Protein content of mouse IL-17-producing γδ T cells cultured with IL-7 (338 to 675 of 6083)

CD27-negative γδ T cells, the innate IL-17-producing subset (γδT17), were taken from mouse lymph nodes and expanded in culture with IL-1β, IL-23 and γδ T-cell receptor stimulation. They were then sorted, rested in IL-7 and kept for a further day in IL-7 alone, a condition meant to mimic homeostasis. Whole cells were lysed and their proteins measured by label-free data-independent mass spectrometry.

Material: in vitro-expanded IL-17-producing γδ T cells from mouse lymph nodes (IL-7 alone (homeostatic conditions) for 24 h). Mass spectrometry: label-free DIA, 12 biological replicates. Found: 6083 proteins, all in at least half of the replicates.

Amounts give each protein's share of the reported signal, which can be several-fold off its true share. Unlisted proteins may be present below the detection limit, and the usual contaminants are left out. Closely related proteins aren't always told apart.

Beta-actin-like protein 2 (Actbl2) [Q8BFZ3]: 0.046%; Elongation factor 1-gamma (Eef1g) [Q9D8N0]: 0.046%; CD48 antigen (Cd48) [P18181]: 0.046%; ATP synthase peripheral stalk subunit OSCP, mitochondrial (Atp5po) [Q9DB20]: 0.046%; Non-selective voltage-gated ion channel VDAC3 (Vdac3) [Q60931]: 0.045%; RNA-binding protein 12 (Rbm12) [Q8R4X3]: 0.045%; Bifunctional polynucleotide phosphatase/kinase (Pnkp) [Q9JLV6]: 0.045%; RuvB-like 1 (Ruvbl1) [P60122]: 0.045%; Calpain-2 catalytic subunit (Capn2) [O08529]: 0.045%; Protein O-GlcNAcase (Oga) [Q9EQQ9]: 0.045%; Striatin (Strn) [O55106]: 0.045%; Prohibitin 1 (Phb1) [P67778]: 0.045%; Proteasome subunit beta type-1 (Psmb1) [O09061]: 0.045%; Proteasome subunit alpha type-6 (Psma6) [Q9QUM9]: 0.045%; Ubiquitin-conjugating enzyme E2 N (Ube2n) [P61089]: 0.044%; T-complex protein 1 subunit delta (Cct4) [P80315]: 0.044%; Large ribosomal subunit protein eL38 (Rpl38) [Q9JJI8]: 0.044%; T-complex protein 1 subunit alpha (Tcp1) [P11983]: 0.044%; Embigin (Emb) [P21995]: 0.044%; Protein FAM162A (Fam162a) [Q9D6U8]: 0.044%; N-acetylneuraminate-9-phosphate synthase (Nans) [Q99J77]: 0.044%; Prelamin-A/C (Lmna) [P48678]: 0.044%; ERO1-like protein alpha (Ero1a) [Q8R180]: 0.044%; Ras-related protein Rab-1B (Rab1b) [Q9D1G1]: 0.044%; Transmembrane emp24 domain-containing protein 10 (Tmed10) [Q9D1D4]: 0.044%; Cytochrome c oxidase subunit 6C (Cox6c) [Q9CPQ1]: 0.043%; Importin subunit beta-1 (Kpnb1) [P70168]: 0.043%.
Septin-9 (Septin9) [Q80UG5]: 0.043%; Deoxynucleoside triphosphate triphosphohydrolase SAMHD1 (Samhd1) [Q60710]: 0.043%; ATP-dependent 6-phosphofructokinase, liver type (Pfkl) [P12382]: 0.043%; T-cell-specific guanine nucleotide triphosphate-binding protein 2 (Tgtp2/Tgtp1) [Q3T9E4]: 0.043%; Small ribosomal subunit protein uS19 (Rps15) [P62843]: 0.043%; Large ribosomal subunit protein uL18 (Rpl5) [P47962]: 0.043%; ADP/ATP translocase 1 (Slc25a4) [P48962]: 0.043%; Splicing factor 45 (Rbm17) [Q8JZX4]: 0.042%; Hypoxanthine-guanine phosphoribosyltransferase (Hprt1) [P00493]: 0.042%; Serine/arginine-rich splicing factor 1 (Srsf1) [Q6PDM2]: 0.042%; Transmembrane emp24 domain-containing protein 9 (Tmed9) [Q99KF1]: 0.042%; Dolichyl-diphosphooligosaccharide--protein glycosyltransferase 48 kDa subunit (Ddost) [O54734]: 0.042%; Adenosylhomocysteinase (Ahcy) [P50247]: 0.042%; Tropomyosin alpha-4 chain (Tpm4) [Q6IRU2]: 0.042%; Sorcin (Sri) [Q6P069]: 0.042%; RNA-binding motif protein, X chromosome (Rbmx) [Q9WV02]: 0.042%; Small ribosomal subunit protein mS31 (Mrps31) [Q61733]: 0.042%; Chromobox protein homolog 3 (Cbx3) [P23198]: 0.042%; Delta(14)-sterol reductase LBR (Lbr) [Q3U9G9]: 0.042%; Peroxiredoxin-2 (Prdx2) [Q61171]: 0.041%; Glutathione peroxidase 1 (Gpx1) [P11352]: 0.041%; Aconitate hydratase, mitochondrial (Aco2) [Q99KI0]: 0.041%; Integrin beta-2 (Itgb2) [P11835]: 0.041%; Sodium/potassium-transporting ATPase subunit beta-3 (Atp1b3) [P97370]: 0.041%; Ribonuclease inhibitor (Rnh1) [Q91VI7]: 0.041%; GRB2-related adaptor protein 2 (Grap2) [O89100]: 0.041%; Serine/arginine-rich splicing factor 2 (Srsf2) [Q62093]: 0.041%.
Septin-11 (Septin11) [Q8C1B7]: 0.041%; Ninein (Nin) [Q61043]: 0.041%; Heterogeneous nuclear ribonucleoprotein A/B (Hnrnpab) [Q99020]: 0.04%; ATP synthase F(1) complex subunit gamma, mitochondrial (Atp5f1c) [Q91VR2]: 0.04%; Serine/arginine-rich splicing factor 7 (Srsf7) [Q8BL97]: 0.04%; T-complex protein 1 subunit epsilon (Cct5) [P80316]: 0.04%; Prolyl endopeptidase (Prep) [Q9QUR6]: 0.04%; Phosphomevalonate kinase (Pmvk) [Q9D1G2]: 0.04%; T-complex protein 1 subunit gamma (Cct3) [P80318]: 0.04%; Large ribosomal subunit protein eL32 (Rpl32) [P62911]: 0.04%; Elongation factor 1-beta (Eef1b) [O70251]: 0.04%; Serine/arginine-rich splicing factor 3 (Srsf3) [P84104]: 0.04%; Dolichyl-diphosphooligosaccharide--protein glycosyltransferase subunit 1 (Rpn1) [Q91YQ5]: 0.039%; T-complex protein 1 subunit eta (Cct7) [P80313]: 0.039%; 10 kDa heat shock protein, mitochondrial (Hspe1) [Q64433]: 0.039%; Cytochrome c oxidase subunit 6B1 (Cox6b1) [P56391]: 0.039%; Fatty acid synthase (Fasn) [P19096]: 0.039%; Calponin-2 (Cnn2) [Q08093]: 0.039%; Proliferation-associated protein 2G4 (Pa2g4) [P50580]: 0.039%; POU domain, class 2, transcription factor 1 (Pou2f1) [P25425]: 0.039%; Erlin-2 (Erlin2) [Q8BFZ9]: 0.039%; Regulation of nuclear pre-mRNA domain-containing protein 1B (Rprd1b) [Q9CSU0]: 0.039%; PRA1 family protein 3 (Arl6ip5) [Q8R5J9]: 0.039%; Adenine phosphoribosyltransferase (Aprt) [P08030]: 0.039%; Malectin (Mlec) [Q6ZQI3]: 0.039%; Succinate dehydrogenase [ubiquinone] flavoprotein subunit, mitochondrial (Sdha) [Q8K2B3]: 0.039%; Nucleosome assembly protein 1-like 1 (Nap1l1) [P28656]: 0.039%.
Histone-binding protein RBBP7 (Rbbp7) [Q60973]: 0.038%; Peptidyl-prolyl cis-trans isomerase FKBP1A (Fkbp1a) [P26883]: 0.038%; Integrin alpha-L (Itgal) [P24063]: 0.038%; Programmed cell death 6-interacting protein (Pdcd6ip) [Q9WU78]: 0.038%; Scaffold attachment factor B1 (Safb) [D3YXK2]: 0.038%; DCC-interacting protein 13-beta (Appl2) [Q8K3G9]: 0.038%; Translocon-associated protein subunit delta (Ssr4) [Q62186]: 0.038%; Proteasome subunit beta type-2 (Psmb2) [Q9R1P3]: 0.038%; DNA replication licensing factor MCM5 (Mcm5) [P49718]: 0.038%; Translocon-associated protein subunit alpha (Ssr1) [Q9CY50]: 0.038%; Protein transport protein Sec61 subunit beta (Sec61b) [Q9CQS8]: 0.038%; T-complex protein 1 subunit beta (Cct2) [P80314]: 0.038%; Ragulator complex protein LAMTOR1 (Lamtor1) [Q9CQ22]: 0.038%; Cytochrome c, somatic (Cycs) [P62897]: 0.038%; Proteasome activator complex subunit 2 (Psme2) [P97372]: 0.038%; Malonyl-CoA-acyl carrier protein transacylase, mitochondrial (Mcat) [Q8R3F5]: 0.037%; Tyrosine-protein kinase CSK (Csk) [P41241]: 0.037%; T-cell surface glycoprotein CD3 epsilon chain (Cd3e) [P22646]: 0.037%; Monocarboxylate transporter 4 (Slc16a3) [P57787]: 0.037%; RNA-binding protein 39 (Rbm39) [Q8VH51]: 0.037%; Protein canopy homolog 3 (Cnpy3) [Q9DAU1]: 0.037%; D-3-phosphoglycerate dehydrogenase (Phgdh) [Q61753]: 0.037%; Galectin-3 (Lgals3) [P16110]: 0.037%; Serine/threonine-protein kinase 10 (Stk10) [O55098]: 0.037%; Cytosolic acyl coenzyme A thioester hydrolase (Acot7) [Q91V12]: 0.037%; Septin-7 (Septin7) [O55131]: 0.037%; Small nuclear ribonucleoprotein-associated protein B (Snrpb/Snrpn) [P27048]: 0.037%.
Serine/threonine-protein kinase PAK 2 (Pak2) [Q8CIN4]: 0.037%; Cullin-3 (Cul3) [Q9JLV5]: 0.037%; Hypoxia up-regulated protein 1 (Hyou1) [Q9JKR6]: 0.037%; Ras-related protein Rab-11B (Rab11b) [P46638]: 0.037%; RNA-binding protein 28 (Rbm28) [Q8CGC6]: 0.037%; Unconventional myosin-Ig (Myo1g) [Q5SUA5]: 0.037%; Proteasome subunit beta type-8 (Psmb8) [P28063]: 0.037%; Tubulin beta-2A chain (Tubb2a) [Q7TMM9]: 0.036%; Proteasome subunit alpha type-7 (Psma7) [Q9Z2U0]: 0.036%; Transformer-2 protein homolog beta (Tra2b) [P62996]: 0.036%; Thyroid hormone receptor-associated protein 3 (Thrap3) [Q569Z6]: 0.036%; RNA polymerase II elongation factor ELL (Ell) [O08856]: 0.036%; Protein diaphanous homolog 1 (Diaph1) [O08808]: 0.036%; Stathmin (Stmn1) [P54227]: 0.036%; Large ribosomal subunit protein uL2 (Rpl8) [P62918]: 0.036%; Coatomer subunit beta (Copb1) [Q9JIF7]: 0.036%; Calcineurin B homologous protein 1 (Chp1) [P61022]: 0.036%; DNA replication licensing factor MCM7 (Mcm7) [Q61881]: 0.036%; Synaptobrevin homolog YKT6 (Ykt6) [Q9CQW1]: 0.036%; Proteasome subunit alpha type-4 (Psma4) [Q9R1P0]: 0.036%; Glutaredoxin-1 (Glrx) [Q9QUH0]: 0.036%; Heterogeneous nuclear ribonucleoprotein D-like (Hnrnpdl) [Q9Z130]: 0.036%; Pro-interleukin-16 (Il16) [O54824]: 0.036%; Ran-specific GTPase-activating protein (Ranbp1) [P34022]: 0.036%; Heat shock 70 kDa protein 4 (Hspa4) [Q61316]: 0.035%; Small ribosomal subunit protein eS27-like (Rps27l) [Q6ZWY3]: 0.035%; Nascent polypeptide-associated complex subunit alpha, muscle-specific form (Naca) [P70670]: 0.035%.
Ezrin (Ezr) [P26040]: 0.035%; Tapasin (Tapbp) [Q9R233]: 0.035%; Cytochrome b-c1 complex subunit 1, mitochondrial (Uqcrc1) [Q9CZ13]: 0.035%; LIM and SH3 domain protein 1 (Lasp1) [Q61792]: 0.035%; Fructose-bisphosphate aldolase C (Aldoc) [P05063]: 0.035%; NPC intracellular cholesterol transporter 2 (Npc2) [Q9Z0J0]: 0.035%; U1 small nuclear ribonucleoprotein 70 kDa (Snrnp70) [Q62376]: 0.035%; Fatty acid-binding protein 5 (Fabp5) [Q05816]: 0.035%; Apoptosis regulator BAX (Bax) [Q07813]: 0.035%; Alpha-actinin-4 (Actn4) [P57780]: 0.035%; Na(+)/H(+) exchange regulatory cofactor NHE-RF1 (Nherf1) [P70441]: 0.035%; Torsin-1A-interacting protein 1 (Tor1aip1) [Q921T2]: 0.035%; U6 snRNA-associated Sm-like protein LSm4 (Lsm4) [Q9QXA5]: 0.035%; DNA replication licensing factor MCM3 (Mcm3) [P25206]: 0.035%; Ubiquitin-like FUBI-ribosomal protein eS30 fusion protein (Fau) [P62862]: 0.035%; Mesencephalic astrocyte-derived neurotrophic factor (Manf) [Q9CXI5]: 0.035%; DNA topoisomerase 2-beta (Top2b) [Q64511]: 0.035%; Cytochrome b5 type B (Cyb5b) [Q9CQX2]: 0.035%; Protein tyrosine phosphatase receptor type C-associated protein (Ptprcap) [Q64697]: 0.035%; Cytoskeleton-associated protein 5 (Ckap5) [A2AGT5]: 0.035%; Ras-related protein Rab-1A (Rab1a) [P62821]: 0.035%; Filamin-B (Flnb) [Q80X90]: 0.034%; Hsp70-binding protein 1 (Hspbp1) [Q99P31]: 0.034%; TAR DNA-binding protein 43 (Tardbp) [Q921F2]: 0.034%; Signal peptidase complex subunit 2 (Spcs2) [Q9CYN2]: 0.034%; Prohibitin-2 (Phb2) [O35129]: 0.034%; Heterogeneous nuclear ribonucleoprotein A0 (Hnrnpa0) [Q9CX86]: 0.034%.
SAP domain-containing ribonucleoprotein (Sarnp) [Q9D1J3]: 0.034%; SAM and SH3 domain-containing protein 3 (Sash3) [Q8K352]: 0.034%; Centrosomal protein of 85 kDa (Cep85) [Q8BMK0]: 0.034%; Inositol monophosphatase 1 (Impa1) [O55023]: 0.034%; Oligoribonuclease, mitochondrial (Rexo2) [Q9D8S4]: 0.034%; Protein DEK (Dek) [Q7TNV0]: 0.034%; Elongation factor 1-delta (Eef1d) [P57776]: 0.033%; H-2 class I histocompatibility antigen, K-B alpha chain (H2-K1) [P01901]: 0.033%; Protein IWS1 homolog (Iws1) [Q8C1D8]: 0.033%; NHP2-like protein 1 (Snu13) [Q9D0T1]: 0.033%; Vesicular integral-membrane protein VIP36 (Lman2) [Q9DBH5]: 0.033%; Ubiquitin-conjugating enzyme E2 D3 (Ube2d3/Ube2d2) [P61079]: 0.033%; Septin-1 (Septin1) [P42209]: 0.033%; Lysosomal protective protein (Ctsa) [P16675]: 0.033%; Transmembrane emp24 domain-containing protein 5 (Tmed5) [Q9CXE7]: 0.033%; Twinfilin-2 (Twf2) [Q9Z0P5]: 0.033%; S-formylglutathione hydrolase (Esd) [Q9R0P3]: 0.033%; Double-strand-break repair protein rad21 homolog (Rad21) [Q61550]: 0.033%; Activated RNA polymerase II transcriptional coactivator p15 (Sub1) [P11031]: 0.033%; Histone-binding protein RBBP4 (Rbbp4) [Q60972]: 0.032%; Electron transfer flavoprotein subunit beta (Etfb) [Q9DCW4]: 0.032%; Golgi-associated plant pathogenesis-related protein 1 (Glipr2) [Q9CYL5]: 0.032%; T-complex protein 1 subunit zeta (Cct6a) [P80317]: 0.032%; Neutral alpha-glucosidase AB (Ganab) [Q8BHN3]: 0.032%; Ras-related protein Rab-27A (Rab27a) [Q9ERI2]: 0.032%; UMP-CMP kinase (Cmpk1) [Q9DBP5]: 0.032%; Dipeptidyl peptidase 4 (Dpp4) [P28843]: 0.032%.
Guanine nucleotide-binding protein G(I)/G(S)/G(T) subunit beta-1 (Gnb1) [P62874]: 0.032%; Large ribosomal subunit protein uL16m (Mrpl16) [Q99N93]: 0.032%; 26S proteasome regulatory subunit 4 (Psmc1) [P62192]: 0.032%; Interleukin enhancer-binding factor 3 (Ilf3) [Q9Z1X4]: 0.032%; Signal transducing adapter molecule 1 (Stam) [P70297]: 0.032%; HEAT repeat-containing protein 5B (Heatr5b) [Q8C547]: 0.032%; Pre-mRNA-processing factor 19 (Prpf19) [Q99KP6]: 0.032%; Ribonucleoside-diphosphate reductase subunit M2 (Rrm2) [P11157]: 0.032%; KH domain-containing, RNA-binding, signal transduction-associated protein 1 (Khdrbs1) [Q60749]: 0.031%; Fumarate hydratase, mitochondrial (Fh) [P97807]: 0.031%; THO complex subunit 4 (Alyref) [O08583]: 0.031%; Thioredoxin-like protein 1 (Txnl1) [Q8CDN6]: 0.031%; Bifunctional glutamate/proline--tRNA ligase (Eprs1) [Q8CGC7]: 0.031%; Ras-related protein Rab-7a (Rab7a) [P51150]: 0.031%; Glia maturation factor gamma (Gmfg) [Q9ERL7]: 0.031%; Serpin B6 (Serpinb6) [Q60854]: 0.031%; Y-box-binding protein 1 (Ybx1) [P62960]: 0.031%; 3-ketoacyl-CoA thiolase, mitochondrial (Acaa2) [Q8BWT1]: 0.031%; GTPase NRas (Nras) [P08556]: 0.03%; Sideroflexin-1 (Sfxn1) [Q99JR1]: 0.03%; Adenosine 5'-monophosphoramidase HINT2 (Hint2) [Q9D0S9]: 0.03%; Large ribosomal subunit protein eL19 (Rpl19) [P84099]: 0.03%; Argininosuccinate synthase (Ass1) [P16460]: 0.03%; 116 kDa U5 small nuclear ribonucleoprotein component (Eftud2) [O08810]: 0.03%; MAP kinase-activated protein kinase 3 (Mapkapk3) [Q3UMW7]: 0.03%; Staphylococcal nuclease domain-containing protein 1 (Snd1) [Q78PY7]: 0.03%; Galactokinase (Galk1) [Q9R0N0]: 0.03%.
ATP synthase F(0) complex subunit e, mitochondrial (Atp5me) [Q06185]: 0.03%; Signal peptidase complex subunit 3 (Spcs3) [Q6ZWQ7]: 0.03%; 3-hydroxyacyl-CoA dehydrogenase type-2 (Hsd17b10) [O08756]: 0.03%; Protein SGT1 homolog (Sugt1) [Q9CX34]: 0.03%; Dolichyl-diphosphooligosaccharide--protein glycosyltransferase subunit 2 (Rpn2) [Q9DBG6]: 0.03%; Prosaposin (Psap) [Q61207]: 0.03%; Leukosialin (Spn) [P15702]: 0.029%; ATP-dependent RNA helicase DHX15 (Dhx15) [O35286]: 0.029%; Annexin A11 (Anxa11) [P97384]: 0.029%; Dihydrolipoyllysine-residue succinyltransferase component of 2-oxoglutarate dehydrogenase complex, mitochondrial (Dlst) [Q9D2G2]: 0.029%; Polypyrimidine tract-binding protein 2 (Ptbp2) [Q91Z31]: 0.029%; Ras-related protein Rab-5C (Rab5c) [P35278]: 0.029%; ATP-dependent RNA helicase DDX39A (Ddx39a) [Q8VDW0]: 0.029%; All-trans-retinol dehydrogenase [NAD(+)] ADH7 (Adh7) [Q64437]: 0.029%; Rho guanine nucleotide exchange factor 1 (Arhgef1) [Q61210]: 0.029%; Purine nucleoside phosphorylase (Pnp) [P23492]: 0.029%; NAD kinase 2, mitochondrial (Nadk2) [Q8C5H8]: 0.029%; ATP synthase F(0) complex subunit k, mitochondrial (Atp5mk) [Q78IK2]: 0.029%; Hsp90 co-chaperone Cdc37 (Cdc37) [Q61081]: 0.029%; Electron transfer flavoprotein subunit alpha, mitochondrial (Etfa) [Q99LC5]: 0.029%; Lupus La protein homolog (Ssb) [P32067]: 0.029%; U6 snRNA-associated Sm-like protein LSm2 (Lsm2) [O35900]: 0.028%; Glucose-6-phosphate 1-dehydrogenase X (G6pdx) [Q00612]: 0.028%; Plasma membrane calcium-transporting ATPase 1 (Atp2b1) [G5E829]: 0.028%; GTPase IMAP family member 4 (Gimap4) [Q99JY3]: 0.028%; SH3 domain-binding protein 1 (Sh3bp1) [P55194]: 0.028%; ATP-dependent RNA helicase DDX3X (Ddx3x) [Q62167]: 0.028%.
Cathepsin S (Ctss) [O70370]: 0.028%; Engulfment and cell motility protein 1 (Elmo1) [Q8BPU7]: 0.028%; Hsc70-interacting protein (St13) [Q99L47]: 0.028%; Small nuclear ribonucleoprotein Sm D2 (Snrpd2) [P62317]: 0.028%; Iron-sulfur clusters transporter ABCB7, mitochondrial (Abcb7) [Q61102]: 0.028%; Peptidyl-prolyl cis-trans isomerase FKBP3 (Fkbp3) [Q62446]: 0.028%; Histone deacetylase 1 (Hdac1) [O09106]: 0.028%; Cytoplasmic FMR1-interacting protein 2 (Cyfip2) [Q5SQX6]: 0.028%; Ubiquitin-conjugating enzyme E2 L3 (Ube2l3) [P68037]: 0.027%; Ribose-phosphate pyrophosphokinase 1 (Prps1) [Q9D7G0]: 0.027%; DNA replication licensing factor MCM6 (Mcm6) [P97311]: 0.027%; Eukaryotic initiation factor 4A-III (Eif4a3) [Q91VC3]: 0.027%; Splicing factor U2AF 65 kDa subunit (U2af2) [P26369]: 0.027%; 26S proteasome non-ATPase regulatory subunit 7 (Psmd7) [P26516]: 0.027%; Small COPII coat GTPase SAR1B (Sar1b) [Q9CQC9]: 0.027%; Barrier-to-autointegration factor (Banf1) [O54962]: 0.027%; 6-phosphogluconate dehydrogenase, decarboxylating (Pgd) [Q9DCD0]: 0.027%; Zyxin (Zyx) [Q62523]: 0.027%; Sarcoplasmic/endoplasmic reticulum calcium ATPase 2 (Atp2a2) [O55143]: 0.027%; Tyrosine-protein kinase ZAP-70 (Zap70) [P43404]: 0.027%; Lipid scramblase CLPTM1L (Clptm1l) [Q8BXA5]: 0.027%; Proteasome subunit beta type-4 (Psmb4) [P99026]: 0.027%; Cytoplasmic dynein 1 heavy chain 1 (Dync1h1) [Q9JHU4]: 0.027%; Aspartate--tRNA ligase, cytoplasmic (Dars1) [Q922B2]: 0.027%; Eukaryotic translation initiation factor 2 subunit 3, X-linked (Eif2s3x) [Q9Z0N1]: 0.027%; Cysteine-rich protein 1 (Crip1) [P63254]: 0.027%; 26S proteasome regulatory subunit 7 (Psmc2) [P46471]: 0.026%.
Dual specificity mitogen-activated protein kinase kinase 1 (Map2k1) [P31938]: 0.026%; S-phase kinase-associated protein 1 (Skp1) [Q9WTX5]: 0.026%; Insulin-degrading enzyme (Ide) [Q9JHR7]: 0.026%; Elongation factor G, mitochondrial (Gfm1) [Q8K0D5]: 0.026%; SUN domain-containing protein 2 (Sun2) [Q8BJS4]: 0.026%; Cytochrome c oxidase subunit 5B, mitochondrial (Cox5b) [P19536]: 0.026%; Palmitoyltransferase ZDHHC20 (Zdhhc20) [Q5Y5T1]: 0.026%; Signal peptide peptidase (Hm13) [Q9D8V0]: 0.026%; Small ubiquitin-related modifier 2 (Sumo2) [P61957]: 0.026%; Asparagine--tRNA ligase, cytoplasmic (Nars1) [Q8BP47]: 0.026%; Small nuclear ribonucleoprotein Sm D1 (Snrpd1) [P62315]: 0.026%; Leukocyte surface antigen CD47 (Cd47) [Q61735]: 0.026%; Phenylalanine--tRNA ligase beta subunit (Farsb) [Q9WUA2]: 0.026%; Protein MIX23 (Mix23) [Q8R3Q6]: 0.026%; ADP-ribosylation factor 5 (Arf5) [P84084]: 0.026%; Pre-mRNA-processing-splicing factor 8 (Prpf8) [Q99PV0]: 0.026%; Large ribosomal subunit protein eL43 (Rpl37a) [P61514]: 0.026%; Heterogeneous nuclear ribonucleoprotein U-like protein 2 (Hnrnpul2) [Q00PI9]: 0.026%; Splicing factor 3B subunit 3 (Sf3b3) [Q921M3]: 0.026%; Nucleosome assembly protein 1-like 4 (Nap1l4) [Q78ZA7]: 0.026%; Dihydropyrimidinase-related protein 1 (Crmp1) [P97427]: 0.026%; Microtubule-associated protein RP/EB family member 1 (Mapre1) [Q61166]: 0.026%; Enoyl-[acyl-carrier-protein] reductase, mitochondrial (Mecr) [Q9DCS3]: 0.026%; Heterogeneous nuclear ribonucleoprotein H2 (Hnrnph2) [P70333]: 0.026%; Dedicator of cytokinesis protein 11 (Dock11) [A2AF47]: 0.026%; Plectin (Plec) [Q9QXS1]: 0.026%; Small ribosomal subunit protein uS14 (Rps29) [P62274]: 0.026%.
Leucine--tRNA ligase, cytoplasmic (Lars1) [Q8BMJ2]: 0.026%; ADP-ribosylation factor 4 (Arf4) [P61750]: 0.026%; RNA-binding protein Raly (Raly) [Q64012]: 0.026%; Ubiquilin-1 (Ubqln1) [Q8R317]: 0.026%; Cytochrome b-c1 complex subunit 8 (Uqcrq) [Q9CQ69]: 0.025%; Valine--tRNA ligase (Vars1) [Q9Z1Q9]: 0.025%; Nuclear pore complex protein Nup155 (Nup155) [Q99P88]: 0.025%; Proteasome subunit alpha type-5 (Psma5) [Q9Z2U1]: 0.025%; Cyclin-dependent kinase 6 (Cdk6) [Q64261]: 0.025%; FHF complex subunit HOOK interacting protein 2A (Fhip2a) [Q8CDM8]: 0.025%; Vasodilator-stimulated phosphoprotein (Vasp) [P70460]: 0.025%; NEDD8 ultimate buster 1 (Nub1) [P54729]: 0.025%; S-methyl-5'-thioadenosine phosphorylase (Mtap) [Q9CQ65]: 0.025%; Methionine--tRNA ligase, cytoplasmic (Mars1) [Q68FL6]: 0.025%; Annexin A1 (Anxa1) [P10107]: 0.025%; Signal peptidase complex catalytic subunit SEC11A (Sec11a) [Q9R0P6]: 0.025%; Proto-oncogene tyrosine-protein kinase Src (Src) [P05480]: 0.025%; Poly(U)-binding-splicing factor PUF60 (Puf60) [Q3UEB3]: 0.025%; Glutaredoxin-3 (Glrx3) [Q9CQM9]: 0.025%; cAMP-dependent protein kinase type I-alpha regulatory subunit (Prkar1a) [Q9DBC7]: 0.025%; Complement component 1 Q subcomponent-binding protein, mitochondrial (C1qbp) [O35658]: 0.025%; Translocon-associated protein subunit gamma (Ssr3) [Q9DCF9]: 0.025%; E3 ubiquitin-protein ligase UBR2 (Ubr2) [Q6WKZ8]: 0.025%; CCR4-NOT transcription complex subunit 1 (Cnot1) [Q6ZQ08]: 0.025%; Polynucleotide 5'-hydroxyl-kinase NOL9 (Nol9) [Q3TZX8]: 0.025%; DNA replication licensing factor MCM4 (Mcm4) [P49717]: 0.025%; DnaJ homolog subfamily B member 11 (Dnajb11) [Q99KV1]: 0.025%.
Serine/threonine-protein kinase 4 (Stk4) [Q9JI11]: 0.025%; Golgi resident protein GCP60 (Acbd3) [Q8BMP6]: 0.025%; 26S proteasome regulatory subunit 6B (Psmc4) [P54775]: 0.025%; Perilipin-3 (Plin3) [Q9DBG5]: 0.025%; Eukaryotic translation initiation factor 3 subunit H (Eif3h) [Q91WK2]: 0.025%; GPI-anchor transamidase component GPAA1 (Gpaa1) [Q9WTK3]: 0.025%; Cytosolic non-specific dipeptidase (Cndp2) [Q9D1A2]: 0.024%; Programmed cell death protein 6 (Pdcd6) [P12815]: 0.024%; Coronin-1C (Coro1c) [Q9WUM4]: 0.024%; Zinc finger CCCH domain-containing protein 13 (Zc3h13) [E9Q784]: 0.024%; Multifunctional protein CAD (Cad) [B2RQC6]: 0.024%; Small ribosomal subunit protein mS35 (Mrps35) [Q8BJZ4]: 0.024%; 26S proteasome non-ATPase regulatory subunit 2 (Psmd2) [Q8VDM4]: 0.024%; Mitochondrial 2-oxoglutarate/malate carrier protein (Slc25a11) [Q9CR62]: 0.024%.